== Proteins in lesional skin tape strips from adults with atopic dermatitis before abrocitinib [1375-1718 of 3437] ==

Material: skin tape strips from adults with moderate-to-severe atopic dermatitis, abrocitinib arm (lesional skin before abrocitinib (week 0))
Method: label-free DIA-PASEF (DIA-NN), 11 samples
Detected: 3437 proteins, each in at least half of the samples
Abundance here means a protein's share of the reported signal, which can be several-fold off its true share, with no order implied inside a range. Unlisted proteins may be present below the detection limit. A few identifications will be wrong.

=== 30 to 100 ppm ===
AADAC, Arylacetamide deacetylase [P22760]
ABCD3, ATP-binding cassette sub-family D member 3 [P28288]
ABHD14B, Putative protein-lysine deacylase ABHD14B [Q96IU4]
ABR, Active breakpoint cluster region-related protein [Q12979]
ACBD3, Golgi resident protein GCP60 [Q9H3P7]
ACTR10, Actin-related protein 10 [Q9NZ32]
ACTR1A, Alpha-centractin [P61163]
ADSL, Adenylosuccinate lyase [P30566]
AFM, Afamin [P43652]
AGO1, Protein argonaute-1 [Q9UL18]
AGO2, Protein argonaute-2 [Q9UKV8]
AHCYL2, Adenosylhomocysteinase 3 [Q96HN2]
AIFM1, Apoptosis-inducing factor 1, mitochondrial [O95831]
AK3, GTP:AMP phosphotransferase AK3, mitochondrial [Q9UIJ7]
AKR7A2, Aflatoxin B1 aldehyde reductase member 2 [O43488]
ALDH1A3, Retinaldehyde dehydrogenase 3 [P47895]
ALOX12, Polyunsaturated fatty acid lipoxygenase ALOX12 [P18054]
AMPD3, AMP deaminase 3 [Q01432]
AP1G2, AP-1 complex subunit gamma-like 2 [O75843]
AP2A2, AP-2 complex subunit alpha-2 [O94973]
AP2M1, AP-2 complex subunit mu [Q96CW1]
AP3D1, AP-3 complex subunit delta-1 [O14617]
APOC2, Apolipoprotein C-II [P02655]
APOL1, Apolipoprotein L1 [O14791]
APPL1, DCC-interacting protein 13-alpha [Q9UKG1]
ARFIP1, Arfaptin-1 [P53367]
ARHGEF1, Rho guanine nucleotide exchange factor 1 [Q92888]
ASS1, Argininosuccinate synthase [P00966]
ATG3, Ubiquitin-like-conjugating enzyme ATG3 [Q9NT62]
ATG7, Ubiquitin-like modifier-activating enzyme ATG7 [O95352]
ATP1A1, Sodium/potassium-transporting ATPase subunit alpha-1 [P05023]
ATP5MF, ATP synthase F(0) complex subunit f, mitochondrial [P56134]
ATP6AP1, V-type proton ATPase subunit S1 [Q15904]
ATP6V1D, V-type proton ATPase subunit D [Q9Y5K8]
ATP6V1F, V-type proton ATPase subunit F [Q16864]
BAIAP2, BAR/IMD domain-containing adapter protein 2 [Q9UQB8]
BANF1, Barrier-to-autointegration factor [O75531]
BBOX1, Gamma-butyrobetaine dioxygenase [O75936]
BDH1, D-beta-hydroxybutyrate dehydrogenase, mitochondrial [Q02338]
BICD2, Protein bicaudal D homolog 2 [Q8TD16]
BPI, Bactericidal permeability-increasing protein [P17213]
BPIFC, BPI fold-containing family C protein [Q8NFQ6]
BROX, BRO1 domain-containing protein BROX [Q5VW32]
BTF3L4, Transcription factor BTF3 homolog 4 [Q96K17]
C1QBP, Complement component 1 Q subcomponent-binding protein, mitochondrial [Q07021]
C2, Complement C2 [P06681]
C6orf132, Uncharacterized protein C6orf132 [Q5T0Z8]
CA1, Carbonic anhydrase 1 [P00915]
CAPN2, Calpain-2 catalytic subunit [P17655]
CAPRIN1, Caprin-1 [Q14444]
CASP1, Caspase-1 [P29466]
CC2D1A, Coiled-coil and C2 domain-containing protein 1A [Q6P1N0]
CCDC47, PAT complex subunit CCDC47 [Q96A33]
CD109, CD109 antigen [Q6YHK3]
CD177, CD177 antigen [Q8N6Q3]
CDC34, Ubiquitin-conjugating enzyme E2 R1 [P49427]
CDH3, Cadherin-3 [P22223]
CDK5, Cyclin-dependent kinase 5 [Q00535]
CDK5RAP2, CDK5 regulatory subunit-associated protein 2 [Q96SN8]
CEACAM5, Cell adhesion molecule CEACAM5 [P06731]
CGN, Cingulin [Q9P2M7]
CIAPIN1, Anamorsin [Q6FI81]
CISD2, CDGSH iron-sulfur domain-containing protein 2 [Q8N5K1]
CKAP5, Cytoskeleton-associated protein 5 [Q14008]
CLASP1, CLIP-associating protein 1 [Q7Z460]
CLN5, Bis(monoacylglycero)phosphate synthase CLN5 [O75503]
CORO1B, Coronin-1B [Q9BR76]
CPSF6, Cleavage and polyadenylation specificity factor subunit 6 [Q16630]
CSDE1, Cold shock domain-containing protein E1 [O75534]
CSK, Tyrosine-protein kinase CSK [P41240]
CSRP1, Cysteine and glycine-rich protein 1 [P21291]
CTBP1, C-terminal-binding protein 1 [Q13363]
CTNNB1, Catenin beta-1 [P35222]
CTPS1, CTP synthase 1 [P17812]
CWH43, PGAP2-interacting protein [Q9H720]
CYB5A, Cytochrome b5 [P00167]
CYP51A1, Lanosterol 14-alpha demethylase [Q16850]
CYSRT1, Cysteine-rich tail protein 1 [A8MQ03]
DCTN6, Dynactin subunit 6 [O00399]
DEFB4A, Defensin beta 4A [O15263]
DENND10P1, Putative DENN domain-containing protein 10 B [Q6NSW5]
DERA, Deoxyribose-phosphate aldolase [Q9Y315]
DGKA, Diacylglycerol kinase alpha [P23743]
DHCR7, 7-dehydrocholesterol reductase [Q9UBM7]
DHRS11, Dehydrogenase/reductase SDR family member 11 [Q6UWP2]
DIAPH1, Protein diaphanous homolog 1 [O60610]
DKC1, H/ACA ribonucleoprotein complex subunit DKC1 [O60832]
DNM1, Dynamin-1 [Q05193]
DNM1L, Dynamin-1-like protein [O00429]
DOCK6, Dedicator of cytokinesis protein 6 [Q96HP0]
DOCK9, Dedicator of cytokinesis protein 9 [Q9BZ29]
DRG2, Developmentally-regulated GTP-binding protein 2 [P55039]
DTYMK, Thymidylate kinase [P23919]
DUOXA1, Dual oxidase maturation factor 1 [Q1HG43]
DYNLT1, Dynein light chain Tctex-type 1 [P63172]
EEA1, Early endosome antigen 1 [Q15075]
EIF1AX, Eukaryotic translation initiation factor 1A, X-chromosomal [P47813]
EIF2B4, Translation initiation factor eIF2B subunit delta [Q9UI10]
EIF3G, Eukaryotic translation initiation factor 3 subunit G [O75821]
EIF4A3, Eukaryotic initiation factor 4A-III [P38919]
EIF4G2, Eukaryotic translation initiation factor 4 gamma 2 [P78344]
EIF5B, Eukaryotic translation initiation factor 5B [O60841]
ELAVL1, ELAV-like protein 1 [Q15717]
ELMOD1, ELMO domain-containing protein 1 [Q8N336]
ELOVL7, Very long chain fatty acid elongase 7 [A1L3X0]
EMC6, ER membrane protein complex subunit 6 [Q9BV81]
EMD, Emerin [P50402]
ENDOD1, Endonuclease domain-containing 1 protein [O94919]
ENOPH1, Enolase-phosphatase E1 [Q9UHY7]
EPS15, Epidermal growth factor receptor substrate 15 [P42566]
EPS15L1, Epidermal growth factor receptor substrate 15-like 1 [Q9UBC2]
ERLIN1, Erlin-1 [O75477]
ETFB, Electron transfer flavoprotein subunit beta [P38117]
ETHE1, Persulfide dioxygenase ETHE1, mitochondrial [O95571]
EXOC2, Exocyst complex component 2 [Q96KP1]
F11R, Junctional adhesion molecule A [Q9Y624]
F13A1, Coagulation factor XIII A chain [P00488]
FAF2, FAS-associated factor 2 [Q96CS3]
FAH, Fumarylacetoacetase [P16930]
FAM162A, Protein FAM162A [Q96A26]
FAM83F, Protein FAM83F [Q8NEG4]
FAM8A1, Protein FAM8A1 [Q9UBU6]
FAM98B, Protein FAM98B [Q52LJ0]
FBLN1, Fibulin-1 [P23142]
FBP1, Fructose-1,6-bisphosphatase 1 [P09467]
FKBP5, Peptidyl-prolyl cis-trans isomerase FKBP5 [Q13451]
FUS, RNA-binding protein FUS [P35637]
GAR1, H/ACA ribonucleoprotein complex subunit 1 [Q9NY12]
GART, Trifunctional purine biosynthetic protein adenosine-3 [P22102]
GBP1, Guanylate-binding protein 1 [P32455]
GDE1, Glycerophosphodiester phosphodiesterase 1 [Q9NZC3]
GHITM, Growth hormone-inducible transmembrane protein [Q9H3K2]
GIPC1, PDZ domain-containing protein GIPC1 [O14908]
GLG1, Golgi apparatus protein 1 [Q92896]
GLUD1, Glutamate dehydrogenase 1, mitochondrial [P00367]
GNA11, Guanine nucleotide-binding protein subunit alpha-11 [P29992]
GNA13, Guanine nucleotide-binding protein subunit alpha-13 [Q14344]
GNS, N-acetylglucosamine-6-sulfatase [P15586]
GPAA1, GPI-anchor transamidase component GPAA1 [O43292]
GPD2, Glycerol-3-phosphate dehydrogenase, mitochondrial [P43304]
GRK2, Beta-adrenergic receptor kinase 1 [P25098]
GSPT1, Eukaryotic peptide chain release factor GTP-binding subunit ERF3A [P15170]
GSTK1, Glutathione S-transferase kappa 1 [Q9Y2Q3]
GSTM3, Glutathione S-transferase Mu 3 [P21266]
GSTZ1, Maleylacetoacetate isomerase [O43708]
GTF2I, General transcription factor II-I [P78347]
GUSB, Beta-glucuronidase [P08236]
GYG1, Glycogenin-1 [P46976]
GYS1, Glycogen [starch] synthase, muscle [P13807]
H3C1/H3-3A/H3-4/…, Histone H3.1 [P68431]
HDGF, Hepatoma-derived growth factor [P51858]
HGS, Hepatocyte growth factor-regulated tyrosine kinase substrate [O14964]
HLA-C, HLA class I histocompatibility antigen, C alpha chain [P10321]
HMGB2, High mobility group protein B2 [P26583]
HNRNPF, Heterogeneous nuclear ribonucleoprotein F [P52597]
HNRNPH3, Heterogeneous nuclear ribonucleoprotein H3 [P31942]
HNRNPUL1, Heterogeneous nuclear ribonucleoprotein U-like protein 1 [Q9BUJ2]
HP1BP3, Heterochromatin protein 1-binding protein 3 [Q5SSJ5]
HPR, Haptoglobin-related protein [P00739]
HSPA4L, Heat shock 70 kDa protein 4L [O95757]
IAH1, Isoamyl acetate-hydrolyzing esterase 1 homolog [Q2TAA2]
IDH3A, Isocitrate dehydrogenase [NAD] subunit alpha, mitochondrial [P50213]
IFI35, Interferon-induced 35 kDa protein [P80217]
IGHV3-38, Probable non-functional immunoglobulin heavy variable 3-38 [A0A0C4DH36]
IGHV3-64, Immunoglobulin heavy variable 3-64 [A0A075B6Q5]
IGHV4-61/IGHV4-39/IGHV4-59/…, Immunoglobulin heavy variable 4-61 [A0A0C4DH41]
IGKV6D-21, Immunoglobulin kappa variable 6D-21 [A0A0A0MT36]
IGLV3-10, Immunoglobulin lambda variable 3-10 [A0A075B6K4]
IGLV3-19, Immunoglobulin lambda variable 3-19 [P01714]
ILVBL, 2-hydroxyacyl-CoA lyase 2 [A1L0T0]
IST1, IST1 homolog [P53990]
ITPR2, Inositol 1,4,5-trisphosphate-gated calcium channel ITPR2 [Q14571]
ITPR3, Inositol 1,4,5-trisphosphate-gated calcium channel ITPR3 [Q14573]
ITPRID2, Protein ITPRID2 [P28290]
KCTD4, BTB/POZ domain-containing protein KCTD4 [Q8WVF5]
KPNA3, Importin subunit alpha-4 [O00505]
KRT33B, Keratin, type I cuticular Ha3-II [Q14525]
KRT76, Keratin, type II cytoskeletal 2 oral [Q01546]
KRT8, Keratin, type II cytoskeletal 8 [P05787]
KRT85, Keratin, type II cuticular Hb5 [P78386]
KRTDAP, Keratinocyte differentiation-associated protein [P60985]
KYAT3, Kynurenine--oxoglutarate transaminase 3 [Q6YP21]
LAD1, Ladinin-1 [O00515]
LASP1, LIM and SH3 domain protein 1 [Q14847]
LIN7C, Protein lin-7 homolog C [Q9NUP9]
LIPN, Lipase member N [Q5VXI9]
LPCAT3, Lysophospholipid acyltransferase 5 [Q6P1A2]
LRBA, Lipopolysaccharide-responsive and beige-like anchor protein [P50851]
LUM, Lumican [P51884]
LYN, Tyrosine-protein kinase Lyn [P07948]
MAGT1, Dolichyl-diphosphooligosaccharide--protein glycosyltransferase subunit MAGT1 [Q9H0U3]
MAN2A1, Alpha-mannosidase 2 [Q16706]
MAN2B1, Lysosomal alpha-mannosidase [O00754]
MAOA, Amine oxidase [flavin-containing] A [P21397]
MAP2K3, Dual specificity mitogen-activated protein kinase kinase 3 [P46734]
MAP3K20, Mitogen-activated protein kinase kinase kinase 20 [Q9NYL2]
MAPRE1, Microtubule-associated protein RP/EB family member 1 [Q15691]
MAT2A, S-adenosylmethionine synthase isoform type-2 [P31153]
MATR3, Matrin-3 [P43243]
MINDY3, Ubiquitin carboxyl-terminal hydrolase MINDY-3 [Q9H8M7]
MOB1B/MOB1A, MOB kinase activator 1B [Q7L9L4]
MOB2, MOB kinase activator 2 [Q70IA6]
MT-CO1, Cytochrome c oxidase subunit 1 [P00395]
MTA2, Metastasis-associated protein MTA2 [O94776]
MVK, Mevalonate kinase [Q03426]
MYO1D, Unconventional myosin-Id [O94832]
NAA15, N-alpha-acetyltransferase 15, NatA auxiliary subunit [Q9BXJ9]
NAAA, N-acylethanolamine-hydrolyzing acid amidase [Q02083]
NAE1, NEDD8-activating enzyme E1 regulatory subunit [Q13564]
NANS, N-acetylneuraminate-9-phosphate synthase [Q9NR45]
NAP1L1, Nucleosome assembly protein 1-like 1 [P55209]
NAPG, Gamma-soluble NSF attachment protein [Q99747]
NDEL1, Nuclear distribution protein nudE-like 1 [Q9GZM8]
NDUFA13, NADH dehydrogenase [ubiquinone] 1 alpha subcomplex subunit 13 [Q9P0J0]
NDUFS1, NADH-ubiquinone oxidoreductase 75 kDa subunit, mitochondrial [P28331]
NDUFS3, NADH dehydrogenase [ubiquinone] iron-sulfur protein 3, mitochondrial [O75489]
NDUFS8, NADH dehydrogenase [ubiquinone] iron-sulfur protein 8, mitochondrial [O00217]
NDUFV1, NADH dehydrogenase [ubiquinone] flavoprotein 1, mitochondrial [P49821]
NHERF1, Na(+)/H(+) exchange regulatory cofactor NHE-RF1 [O14745]
NIPSNAP3A, Protein NipSnap homolog 3A [Q9UFN0]
NLRX1, NLR family member X1 [Q86UT6]
NOP58, Nucleolar protein 58 [Q9Y2X3]
NPC1, NPC intracellular cholesterol transporter 1 [O15118]
NPM1, Nucleophosmin [P06748]
NT5C2, Cytosolic purine 5'-nucleotidase [P49902]
NUDC, Nuclear migration protein nudC [Q9Y266]
NUDT2, Bis(5'-nucleosyl)-tetraphosphatase [asymmetrical] [P50583]
NUMA1, Nuclear mitotic apparatus protein 1 [Q14980]
OASL, 2'-5'-oligoadenylate synthase-like protein [Q15646]
OGDH, 2-oxoglutarate dehydrogenase complex component E1 [Q02218]
OLFM4, Olfactomedin-4 [Q6UX06]
OSBPL2, Oxysterol-binding protein-related protein 2 [Q9H1P3]
PABPC4, Polyadenylate-binding protein 4 [Q13310]
PACSIN2, Protein kinase C and casein kinase substrate in neurons protein 2 [Q9UNF0]
PAXX, Protein PAXX [Q9BUH6]
PDCD10, Programmed cell death protein 10 [Q9BUL8]
PDHA1, Pyruvate dehydrogenase E1 component subunit alpha, somatic form, mitochondrial [P08559]
PDHB, Pyruvate dehydrogenase E1 component subunit beta, mitochondrial [P11177]
PFDN2, Prefoldin subunit 2 [Q9UHV9]
PFKFB2, 6-phosphofructo-2-kinase/fructose-2,6-bisphosphatase 2 [O60825]
PGLYRP1, Peptidoglycan recognition protein 1 [O75594]
PGP, Glycerol-3-phosphate phosphatase [A6NDG6]
PGRMC2, Membrane-associated progesterone receptor component 2 [O15173]
PICALM, Phosphatidylinositol-binding clathrin assembly protein [Q13492]
PIK3C2A, Phosphatidylinositol 4-phosphate 3-kinase C2 domain-containing subunit alpha [O00443]
PLCB3, 1-phosphatidylinositol 4,5-bisphosphate phosphodiesterase beta-3 [Q01970]
PMM2, Phosphomannomutase 2 [O15305]
PPA2, Inorganic pyrophosphatase 2, mitochondrial [Q9H2U2]
PPFIBP2, Liprin-beta-2 [Q8ND30]
PPIF, Peptidyl-prolyl cis-trans isomerase F, mitochondrial [P30405]
PRKACA, cAMP-dependent protein kinase catalytic subunit alpha [P17612]
PRKCD, Protein kinase C delta type [Q05655]
PSMB3, Proteasome subunit beta type-3 [P49720]
PSMD4, 26S proteasome non-ATPase regulatory subunit 4 [P55036]
PSMD9, 26S proteasome non-ATPase regulatory subunit 9 [O00233]
PTBP3, Polypyrimidine tract-binding protein 3 [O95758]
PTK6, Protein-tyrosine kinase 6 [Q13882]
RAB27A, Ras-related protein Rab-27A [P51159]
RAB5C, Ras-related protein Rab-5C [P51148]
RALA, Ras-related protein Ral-A [P11233]
RAP2B, Ras-related protein Rap-2b [P61225]
RBBP9, Serine hydrolase RBBP9 [O75884]
RBM14, RNA-binding protein 14 [Q96PK6]
RBM39, RNA-binding protein 39 [Q14498]
RBM47, RNA-binding protein 47 [A0AV96]
RDH11, Retinol dehydrogenase 11 [Q8TC12]
RELCH, RAB11-binding protein RELCH [Q9P260]
RPS23, Small ribosomal subunit protein uS12 [P62266]
RPS6KA4, Ribosomal protein S6 kinase alpha-4 [O75676]
RPS6KB2, Ribosomal protein S6 kinase beta-2 [Q9UBS0]
RUFY1, RUN and FYVE domain-containing protein 1 [Q96T51]
SACM1L, Phosphatidylinositol-3-phosphatase SAC1 [Q9NTJ5]
SAMD9, Sterile alpha motif domain-containing protein 9 [Q5K651]
SCFD1, Sec1 family domain-containing protein 1 [Q8WVM8]
SCGB1D2, Secretoglobin family 1D member 2 [O95969]
SEC13, Protein SEC13 homolog [P55735]
SEMA7A, Semaphorin-7A [O75326]
SEPTIN2, Septin-2 [Q15019]
SERBP1, SERPINE1 mRNA-binding protein 1 [Q8NC51]
SF3B2, Splicing factor 3B subunit 2 [Q13435]
SH3BP1, SH3 domain-binding protein 1 [Q9Y3L3]
SKIC2, Superkiller complex protein 2 [Q15477]
SLC25A13, Electrogenic aspartate/glutamate antiporter SLC25A13, mitochondrial [Q9UJS0]
SLC25A6, ADP/ATP translocase 3 [P12236]
SNAP29, Synaptosomal-associated protein 29 [O95721]
SNRNP200, U5 small nuclear ribonucleoprotein 200 kDa helicase [O75643]
SNX5, Sorting nexin-5 [Q9Y5X3]
SNX6, Sorting nexin-6 [Q9UNH7]
SORT1, Sortilin [Q99523]
SPTLC1, Serine palmitoyltransferase 1 [O15269]
SRP68, Signal recognition particle subunit SRP68 [Q9UHB9]
SSBP1, Single-stranded DNA-binding protein, mitochondrial [Q04837]
SSH3, Protein phosphatase Slingshot homolog 3 [Q8TE77]
STK24, Serine/threonine-protein kinase 24 [Q9Y6E0]
STRBP, Spermatid perinuclear RNA-binding protein [Q96SI9]
STRN, Striatin [O43815]
STT3B, Dolichyl-diphosphooligosaccharide--protein glycosyltransferase subunit STT3B [Q8TCJ2]
STX12, Syntaxin-12 [Q86Y82]
STX4, Syntaxin-4 [Q12846]
SUGT1, Protein SGT1 homolog [Q9Y2Z0]
TACSTD2, Tumor-associated calcium signal transducer 2 [P09758]
TAOK1, Serine/threonine-protein kinase TAO1 [Q7L7X3]
TBCA, Tubulin-specific chaperone A [O75347]
TES, Testin [Q9UGI8]
TIMM8A, Mitochondrial import inner membrane translocase subunit Tim8 A [O60220]
TIMP2, Metalloproteinase inhibitor 2 [P16035]
TJP1, Tight junction protein 1 [Q07157]
TMED2, Transmembrane emp24 domain-containing protein 2 [Q15363]
TMED3, Transmembrane emp24 domain-containing protein 3 [Q9Y3Q3]
TMEM205, Transmembrane protein 205 [Q6UW68]
TMEM40, Transmembrane protein 40 [Q8WWA1]
TMEM45B, Transmembrane protein 45B [Q96B21]
TMPO, Lamina-associated polypeptide 2, isoforms beta/gamma [P42167]
TMTC3, Protein O-mannosyl-transferase TMTC3 [Q6ZXV5]
TMX1, Thioredoxin-related transmembrane protein 1 [Q9H3N1]
TNKS1BP1, 182 kDa tankyrase-1-binding protein [Q9C0C2]
TNPO3, Transportin-3 [Q9Y5L0]
TOP1, DNA topoisomerase 1 [P11387]
TOR1AIP1, Torsin-1A-interacting protein 1 [Q5JTV8]
TPP1, Tripeptidyl-peptidase 1 [O14773]
TPP2, Tripeptidyl-peptidase 2 [P29144]
TRIM33, E3 ubiquitin-protein ligase TRIM33 [Q9UPN9]
TSG101, Tumor susceptibility gene 101 protein [Q99816]
TSNAX, Translin-associated protein X [Q99598]
TUT7, Terminal uridylyltransferase 7 [Q5VYS8]
TXNDC12, Thioredoxin domain-containing protein 12 [O95881]
U2SURP, U2 snRNP-associated SURP motif-containing protein [O15042]
UBXN1, UBX domain-containing protein 1 [Q04323]
UCHL5, Ubiquitin carboxyl-terminal hydrolase isozyme L5 [Q9Y5K5]
UGDH, UDP-glucose 6-dehydrogenase [O60701]
UGT1A7, UDP-glucuronosyltransferase 1A7 [Q9HAW7]
UPF1, Regulator of nonsense transcripts 1 [Q92900]
USP9X, Ubiquitin carboxyl-terminal hydrolase 9X [Q93008]
VKORC1L1, Vitamin K epoxide reductase complex subunit 1-like protein 1 [Q8N0U8]
VMA21, Vacuolar ATPase assembly integral membrane protein VMA21 [Q3ZAQ7]
VPS28, Vacuolar protein sorting-associated protein 28 homolog [Q9UK41]
VPS29, Vacuolar protein sorting-associated protein 29 [Q9UBQ0]
WBP2, WW domain-binding protein 2 [Q969T9]
WDR26, WD repeat-containing protein 26 [Q9H7D7]
WDR45, WD repeat domain phosphoinositide-interacting protein 4 [Q9Y484]
WFDC12, WAP four-disulfide core domain protein 12 [Q8WWY7]
XPO7, Exportin-7 [Q9UIA9]
YBX3, Y-box-binding protein 3 [P16989]
ZNF207, BUB3-interacting and GLEBS motif-containing protein ZNF207 [O43670]